Schizosaccharomyces pombe thi9 (Thiamine transporter thi9)

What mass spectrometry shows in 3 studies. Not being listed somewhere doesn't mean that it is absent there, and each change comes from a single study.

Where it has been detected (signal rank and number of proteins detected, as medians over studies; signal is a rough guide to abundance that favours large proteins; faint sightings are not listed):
* cultured cells  no. 1400 of 3000 (2 studies, 910 to 1900)

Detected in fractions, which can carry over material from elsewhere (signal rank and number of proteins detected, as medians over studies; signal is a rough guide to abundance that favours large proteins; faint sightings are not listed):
* cultured cells, culture medium  no. 570 of 2800 (1 study)

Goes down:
* thiamine (3 h, slp1 repression) vs no thiamine (3 h) [fission yeast p41-nmt1:slp1 cells grown in EMM]: 3.1x (n=4)
* thiamine (4 h, slp1 repression) vs 0 h [fission yeast p41-nmt1:slp1 cells grown in EMM]: 3.8x (n=4)
* thiamine (5 h, slp1 repression) vs 0 h [fission yeast p41-nmt1:slp1 cells grown in EMM]: 5.7x (n=4)
* thiamine (6 h, slp1 repression) vs 0 h [fission yeast p41-nmt1:slp1 cells grown in EMM]: 5.7x (n=4)
* phosphate starvation for 12 h vs phosphate-replete medium [culture medium of Schizosaccharomyces pombe cells grown in defined synthetic medium for 12 h]: 2.8x (n=3)